# Tlcd4 – TLC domain containing 4 in Rattus norvegicus

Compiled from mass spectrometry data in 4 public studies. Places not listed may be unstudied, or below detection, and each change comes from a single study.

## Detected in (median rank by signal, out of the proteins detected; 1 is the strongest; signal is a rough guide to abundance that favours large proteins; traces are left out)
- cultured neuronal cells — no. 4200 of 6300 (1 study)
- hippocampus — no. 5400 of 8900 (2 studies, 4600 to 6100)
- INS-1E cells — no. 7000 of 10000 (1 study)

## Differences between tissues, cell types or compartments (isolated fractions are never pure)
- Rattus norvegicus INS-1E cells; membrane fraction vs total lysate: 2x higher (n=3)